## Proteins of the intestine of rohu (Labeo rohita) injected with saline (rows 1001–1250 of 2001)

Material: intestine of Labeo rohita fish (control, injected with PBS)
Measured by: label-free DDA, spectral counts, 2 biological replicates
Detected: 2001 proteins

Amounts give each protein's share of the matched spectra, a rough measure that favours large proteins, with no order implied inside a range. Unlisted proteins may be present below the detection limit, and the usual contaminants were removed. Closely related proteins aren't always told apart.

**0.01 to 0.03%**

| Symbol | Protein |
| --- | --- |
| A0A498NAK3 | NHP2-like protein 1 |
| CMPK1 | UMP-CMP kinase |
| EIF3E | Eukaryotic translation initiation factor 3 subunit E |
| EIF3F | Eukaryotic translation initiation factor 3 subunit F |
| EIF3G | Eukaryotic translation initiation factor 3 subunit G |
| EIF3I | Eukaryotic translation initiation factor 3 subunit I |
| H4Q32_000378 | Mast cell protease 8 |
| H4Q32_000404 | Interferon-induced protein 44-like |
| H4Q32_000892 | TOLLIP |
| H4Q32_000934 | Synaptopodin-2 |
| H4Q32_000995 | Alpha-parvin |
| H4Q32_001085 | Cadherin-1 |
| H4Q32_001479 | Chymotrypsin B |
| H4Q32_001536 | CD81 protein |
| H4Q32_001646 | Ras-related protein R-Ras2 |
| H4Q32_001730 | Prostaglandin reductase 1 |
| H4Q32_001765 | RNA-binding protein 4.1 |
| H4Q32_001802 | 4F2 cell-surface antigen heavy chain |
| H4Q32_002320 | Mitochondrial fission process protein 1 |
| H4Q32_002386 | Heterogeneous nuclear ribonucleoprotein K |
| H4Q32_002774 | Guanine nucleotide-binding protein G(I)/G(S)/G(T) subunit beta-2 |
| H4Q32_003207 | Atos homolog protein B |
| H4Q32_003328 | Potassium voltage-gated channel subfamily V member 2 |
| H4Q32_003396 | Cystatin-B |
| H4Q32_003666 | Uncharacterized protein |
| H4Q32_003787 | Coatomer subunit epsilon |
| H4Q32_004041 | non-specific serine/threonine protein kinase |
| H4Q32_004218 | Poly(U)-binding-splicing factor PUF60 |
| H4Q32_004408 | Brain acid soluble 1-like protein |
| H4Q32_004485 | Secretogranin-2 |
| H4Q32_004874 | ATP synthase membrane subunit K, mitochondrial |
| H4Q32_005006 | NADH dehydrogenase [ubiquinone] iron-sulfur protein 8, mitochondrial |
| H4Q32_005294 | Arfaptin-1 |
| H4Q32_005394 | RNA-binding protein 47 |
| H4Q32_005791 | Syntaxin-12 |
| H4Q32_006128 | Splicing factor, proline- and glutamine-rich |
| H4Q32_006218 | Cytochrome b-c1 complex subunit 7 |
| H4Q32_007077 | Glutathione hydrolase |
| H4Q32_007266 | Monocarboxylate transporter 1 |
| H4Q32_007456 | coproporphyrinogen oxidase |
| H4Q32_007619 | Endoplasmic reticulum transmembrane protein |
| H4Q32_007641 | Sorting nexin-2 |
| H4Q32_008146 | UDP-glucuronosyltransferase 1A1 |
| H4Q32_008188 | Glutamine amidotransferase-like class 1 domain-containing protein 3A, mitochondrial |
| H4Q32_008368 | MOB-like protein phocein |
| H4Q32_008390 | RNA helicase |
| H4Q32_008466 | Mitochondrial chaperone BCS1 |
| H4Q32_008631 | Thymosin beta |
| H4Q32_008764 | Glutathione S-transferase |
| H4Q32_008879 | Prosaposin |
| H4Q32_009550 | Lactoylglutathione lyase |
| H4Q32_009555 | KH domain-containing, RNA-binding, signal transduction-associated protein 1 |
| H4Q32_009832 | Vascular cell adhesion protein 1 |
| H4Q32_010087 | Protein arginine N-methyltransferase 1 |
| H4Q32_010289 | Synaptic vesicle membrane VAT-1-like protein |
| H4Q32_010295 | Anion exchange protein |
| H4Q32_010676 | Kunitz-type protease inhibitor 1 |
| H4Q32_010802 | Signal recognition particle 54 kDa protein |
| H4Q32_011007 | Multiple inositol polyphosphate phosphatase 1 |
| H4Q32_011432 | Glycine N-methyltransferase |
| H4Q32_011697 | Fatty-acid amide hydrolase 1 |
| H4Q32_011827 | Metaxin-2 |
| H4Q32_011874 | Myosin light chain kinase, smooth muscle |
| H4Q32_012273 | Methyltransferase-like protein 7A |
| H4Q32_012311 | phosphopyruvate hydratase |
| H4Q32_012720 | Signal peptidase complex subunit 2 |
| H4Q32_012922 | Calcium-activated chloride channel regulator 4A |
| H4Q32_012995 | Coatomer subunit delta |
| H4Q32_013046 | Serine/arginine-rich splicing factor 1A |
| H4Q32_014152 | Galectin-4 |
| H4Q32_014270 | 26S proteasome non-ATPase regulatory subunit 8 |
| H4Q32_014273 | Suppressor of tumorigenicity 14-like protein |
| H4Q32_014970 | Delta(14)-sterol reductase LBR |
| H4Q32_015097 | Chloride intracellular channel protein |
| H4Q32_015172 | Collagen alpha-1(XII) chain |
| H4Q32_015521 | Tubulin alpha-1A chain |
| H4Q32_015661 | HECT-type E3 ubiquitin transferase |
| H4Q32_015797 | ER membrane protein complex subunit 1 |
| H4Q32_015883 | Multifunctional fusion protein |
| H4Q32_015889 | Tumor protein D54 |
| H4Q32_016168 | Nuclear pore membrane glycoprotein 210 |
| H4Q32_016583 | Guanine nucleotide-binding protein subunit alpha-13 |
| H4Q32_016711 | [Protein ADP-ribosylarginine] hydrolase |
| H4Q32_017051 | Proline dehydrogenase |
| H4Q32_017174 | Antigen peptide transporter 1 |
| H4Q32_017299 | Caspase a |
| H4Q32_017489 | Lamin-A |
| H4Q32_017505 | Cathepsin S |
| H4Q32_017628 | Apolipoprotein C-II |
| H4Q32_017649 | Ictacalcin |
| H4Q32_017650 | Protein S100-A5 |
| H4Q32_017877 | 3-hydroxyisobutyrate dehydrogenase |
| H4Q32_018698 | Sialic acid synthase |
| H4Q32_018711 | Polyamine deacetylase HDAC10 |
| H4Q32_018791 | Fibulin-1 |
| H4Q32_019127 | Drebrin |
| H4Q32_019634 | Calpastatin |
| H4Q32_020330 | CDV3-like protein |
| H4Q32_020531 | Cytochrome b5 |
| H4Q32_020882 | Malignant T-cell-amplified sequence |
| H4Q32_021070 | Macrophage migration inhibitory factor |
| H4Q32_021071 | Selenoprotein H |
| H4Q32_021229 | Signal recognition particle subunit SRP72 |
| H4Q32_021597 | Protein phosphatase 1 regulatory subunit 12A |
| H4Q32_021903 | Tetraspanin |
| H4Q32_023105 | Guanine nucleotide-binding protein G(I)/G(S)/G(T) subunit beta-1 |
| H4Q32_023585 | small monomeric GTPase |
| H4Q32_023962 | Ribonuclease-like 3 |
| H4Q32_025950 | Ubiquitin-conjugating enzyme E2 L3 |
| H4Q32_025954 | Non-selective voltage-gated ion channel VDAC3 |
| H4Q32_027376 | C3/C5 convertase |
| H4Q32_027841 | Tripartite motif-containing protein 16 |
| H4Q32_028137 | FACT complex subunit |
| H4Q32_029154 | Protein leg1a |
| H4Q32_030081 | E3 SUMO-protein ligase RanBP2 |
| H4Q32_030783 | Succinate dehydrogenase [ubiquinone] iron-sulfur subunit, mitochondrial |
| MRI1 | Methylthioribose-1-phosphate isomerase |
| ND1 | NADH-ubiquinone oxidoreductase chain 1 |
| ROHU_000406 | Gypsy retrotransposon integrase-like protein 1 |
| ROHU_000631 | Calponin |
| ROHU_000694 | LYRIC-like isoform X2 |
| ROHU_002251 | Nucleosome assembly 1-like 1 isoform X2 |
| ROHU_003775 | Choline transporter-like protein |
| ROHU_004635 | Complement component 1 Q subcomponent-binding protein, mitochondrial |
| ROHU_005020 | Rho guanine nucleotide exchange factor 1-like isoform X1 |
| ROHU_005543 | Fibroblast growth factor receptor-like 1 |
| ROHU_005734 | Uridine phosphorylase |
| ROHU_006784 | Tumor D52-like isoform X3 |
| ROHU_006802 | 2-iminobutanoate/2-iminopropanoate deaminase |
| ROHU_007203 | Sorting and assembly machinery component 50-like protein |
| ROHU_007823 | LIM domain only 7-like isoform X7 |
| ROHU_008091 | Apoptosis inhibitor 5 |
| ROHU_008491 | Ribosomal protein L19 |
| ROHU_008522 | small monomeric GTPase |
| ROHU_008675 | Calcium-binding 1-like protein |
| ROHU_008769 | Filamin-C-like isoform X1 |
| ROHU_009173 | III-FBPL |
| ROHU_009621 | Type I cytoskeletal 13-like protein |
| ROHU_010207 | Aflatoxin B1 aldehyde reductase member 4-like protein |
| ROHU_010417 | Methylglutaconyl-mitochondrial |
| ROHU_010433 | Receptor expression-enhancing protein |
| ROHU_010830 | 26S proteasome non-ATPase regulatory subunit 14 |
| ROHU_010920 | Small ribosomal subunit protein uS12 |
| ROHU_011086 | Golgin subfamily A member 4-like isoform X4 |
| ROHU_011114 | Lysozyme g |
| ROHU_011180 | Far upstream element-binding 2-like protein |
| ROHU_011295 | GDH 6PGL endoplasmic bifunctional-like protein |
| ROHU_011375 | RNA transcription, translation and transport factor protein |
| ROHU_011761 | Equilibrative nucleoside transporter 1-like isoform X1 |
| ROHU_012007 | Sorting nexin-12 isoform X2 |
| ROHU_012010 | H/ACA ribonucleoprotein complex subunit 2 |
| ROHU_012095 | Mitochondrial fission 1 protein |
| ROHU_012832 | Synaptobrevin-like protein |
| ROHU_013432 | Reticulon |
| ROHU_013461 | Dehydrogenase reductase SDR family member 1 |
| ROHU_013702 | Propionyl-CoA carboxylase alpha chain, mitochondrial |
| ROHU_013718 | Cystathionine beta-synthase |
| ROHU_014031 | Plakophilin-3-like isoform X1 |
| ROHU_014462 | Transmembrane emp24 domain-containing 9-like protein |
| ROHU_014472 | Neuroblast differentiation-associated AHNAK isoform X1 |
| ROHU_014498 | Thiosulfate sulfurtransferase rhodanese-like domain-containing 1 |
| ROHU_014770 | Cystatin-B |
| ROHU_014921 | Calreticulin |
| ROHU_015057 | Synaptophysin 1 |
| ROHU_015368 | Delta(3,5)-Delta(2,4)-dienoyl-CoA isomerase, mitochondrial |
| ROHU_015518 | Aspartyl aminopeptidase |
| ROHU_015529 | Elongation factor 1-beta |
| ROHU_015573 | Cytochrome P450 20A1 |
| ROHU_016248 | Uncharacterized protein |
| ROHU_016349 | small monomeric GTPase |
| ROHU_016403 | Tapasin-related-like protein |
| ROHU_016561 | UPF0160 mitochondrial |
| ROHU_017123 | Sulfotransferase |
| ROHU_017978 | Histone H1 |
| ROHU_018153 | Exportin-1 |
| ROHU_018253 | Alpha-kinase 1 |
| ROHU_019075 | PDZ and LIM domain protein 4 |
| ROHU_019376 | Transmembrane 9 superfamily member |
| ROHU_019437 | Programmed cell death protein 6 |
| ROHU_019717 | vesicle-fusing ATPase |
| ROHU_019788 | Glutamate dehydrogenase |
| ROHU_020051 | 6-phosphogluconolactonase |
| ROHU_020552 | Barrier-to-autointegration factor |
| ROHU_020560 | RNA-binding protein 14 |
| ROHU_020973 | selenide, water dikinase |
| ROHU_021097 | Heterogeneous nuclear ribonucleo Q-like isoform X1 |
| ROHU_021177 | Alpha-amylase |
| ROHU_021440 | Proteasome-associated ECM29-like protein |
| ROHU_021866 | 26S proteasome non-ATPase regulatory subunit 12 |
| ROHU_022038 | Tyrosine aminotransferase |
| ROHU_022341 | Interferon-induced 44-like protein |
| ROHU_022949 | Cytochrome c oxidase subunit 4 |
| ROHU_023075 | Poly [ADP-ribose] polymerase 1 |
| ROHU_023518 | Osteoclast-stimulating factor 1 |
| ROHU_023519 | Malic enzyme |
| ROHU_023803 | Olfactomedin-4-like protein |
| ROHU_023931 | Myoferlin isoform X2 |
| ROHU_024028 | Lysosome-associated membrane glyco 1-like protein |
| ROHU_024154 | Dysferlin isoform X5 |
| ROHU_024288 | Sarcosine dehydrogenase, mitochondrial |
| ROHU_025010 | Laminin subunit alpha-3-like protein |
| ROHU_025180 | small monomeric GTPase |
| ROHU_025449 | Serine/threonine-protein phosphatase |
| ROHU_026136 | Tropomodulin-1 isoform X1 |
| ROHU_026173 | NADH dehydrogenase [ubiquinone] 1 beta subcomplex subunit 7 |
| ROHU_026262 | Histone H1 |
| ROHU_026336 | Guanine nucleotide-binding G(O) subunit alpha-like protein |
| ROHU_026428 | Carboxylic ester hydrolase |
| ROHU_026556 | aldose reductase |
| ROHU_026819 | V-type proton ATPase subunit G |
| ROHU_027557 | Palladin isoform X4 |
| ROHU_028752 | RING-type E3 ubiquitin transferase |
| ROHU_029118 | Na(+) H(+) exchange regulatory cofactor NHE-RF3 |
| ROHU_029310 | Mitogen-activated protein kinase |
| ROHU_029365 | Glutaredoxin-1 |
| ROHU_029383 | WD repeat-containing 34 |
| ROHU_029530 | Glutathione peroxidase |
| ROHU_029884 | Protein Wnt |
| ROHU_029939 | endothelin-converting enzyme 1 |
| ROHU_030156 | Ribosomal L1 domain-containing protein 1 |
| ROHU_030603 | Galectin |
| ROHU_030734 | P-type Ca(2+) transporter |
| ROHU_030740 | RuvB-like helicase |
| ROHU_030831 | Basal cell adhesion molecule-like isoform X2 |
| ROHU_031438 | Nidogen-1 |
| ROHU_031855 | trypsin |
| ROHU_032314 | Lysosome-associated membrane glyco 2-like isoform X1 |
| ROHU_032498 | Acyl-CoA-binding protein |
| ROHU_032504 | protein kinase C |
| ROHU_033035 | Reticulon |
| ROHU_033200 | Polypyrimidine tract-binding protein 1 |
| ROHU_033631 | Glia maturation factor |
| ROHU_033681 | Histone H1 |
| ROHU_033892 | Aquaporin-8-like protein |
| ROHU_034142 | Retinal dehydrogenase 2 |
| ROHU_034223 | Dehydrogenase/reductase SDR family member 11 |
| ROHU_035317 | Fumarate hydratase, mitochondrial |
| ROHU_035471 | Poly [ADP-ribose] polymerase |
| ROHU_035554 | Catenin beta-1 isoform X2 |
| ROHU_035847 | Bifunctional coenzyme A synthase |
| ROHU_036041 | Aspartyl aminopeptidase |
| ROHU_036077 | Lysyl oxidase homolog |
| ROHU_036092 | Period circadian-like protein |
| ROHU_036166 | protein-tyrosine-phosphatase |
| ROHU_036322 | Septin |
| ROHU_036332 | CCR4-NOT transcription complex subunit 3 |
| ROHU_036792 | Kin of IRRE-like protein 1 |
| ROHU_036852 | Cold-inducible RNA-binding B-like isoform X1 |
| SUCLA2 | Succinate--CoA ligase |
| Wap 65 | Warm-temperature acclimation related 65 kDa protein |